TG 16:0_29:0

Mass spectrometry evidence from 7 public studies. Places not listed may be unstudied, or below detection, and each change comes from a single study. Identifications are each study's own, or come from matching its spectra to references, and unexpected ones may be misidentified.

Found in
  blood plasma (Homo sapiens)  2 studies
  blood serum (Homo sapiens)  1 study
  MCF-7 cells (Homo sapiens)  1 study
  T-47D cells (Homo sapiens)  1 study
  A549 cells (Homo sapiens)  1 study
  bone marrow-derived macrophages (Mus musculus)  1 study
  liver (Mus musculus)  1 study

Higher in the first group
  TLR7 ligand (48 h) vs untreated, in bone marrow-derived macrophages from male C57BL/6J mice: quantified only in TLR7 (n=4)
  TLR9 ligand (48 h) vs untreated, in bone marrow-derived macrophages from male C57BL/6J mice: quantified only in TLR9 (n=4)
  TLR3 ligand (48 h) vs no ligand, both preloaded with acetylated LDL, in bone marrow-derived macrophages from male C57BL/6J mice: 2.9x (n=4)
  TLR4 ligand (48 h) vs no ligand, both preloaded with acetylated LDL, in bone marrow-derived macrophages from male C57BL/6J mice: 5.9x (n=4); this study has 2 more such comparisons
  TLR2 ligand (24 h) vs untreated, in bone marrow-derived macrophages differentiated in culture from C57BL/6J mice: 2.2x (n=4)
  TLR3 ligand (24 h) vs untreated, in bone marrow-derived macrophages differentiated in culture from C57BL/6J mice: 1.8x (n=4)
  TLR4 ligand (24 h) vs untreated, in bone marrow-derived macrophages differentiated in culture from C57BL/6J mice: 2x (n=4)
  TLR7 ligand (24 h) vs untreated, in bone marrow-derived macrophages differentiated in culture from C57BL/6J mice: 2.3x (n=4); this study has 6 more such comparisons
  TLR2 ligand (48 h) vs untreated, in bone marrow-derived macrophages from C57BL/6J mice: quantified only in WT TLR2 (n=4)
  TLR7 ligand (48 h) vs untreated, in bone marrow-derived macrophages from C57BL/6J mice: quantified only in WT TLR7 (n=4)
  TLR9 ligand (48 h) vs untreated, in bone marrow-derived macrophages from C57BL/6J mice: quantified only in WT TLR9 (n=4)
  interferon-gamma vs untreated, in IFNAR knockout cells, in bone marrow-derived macrophages from C57BL/6J mice, IFNAR knockout: 2.7x (n=4)
  TLR4 ligand vs untreated, in IFNAR knockout cells, in bone marrow-derived macrophages from C57BL/6J mice, IFNAR knockout: 5.9x (n=4)
  TLR4 ligand plus interferon-gamma vs untreated, in IFNAR knockout cells, in bone marrow-derived macrophages from C57BL/6J mice, IFNAR knockout: 38x (n=4)
  giredestrant (1 nM, 7 days) vs DMSO, in human MCF-7 breast cancer cells: 1.6x (n=4)
  giredestrant plus palbociclib (7 days) vs DMSO, in human MCF-7 breast cancer cells: 1.9x (n=4)

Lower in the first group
  doxycycline vs no doxycycline, NRF2 Neh4,5 mutant construct, in human A549 lung cancer cells with doxycycline-inducible NRF2 shRNA and rescue construct: 1.7x (n=4)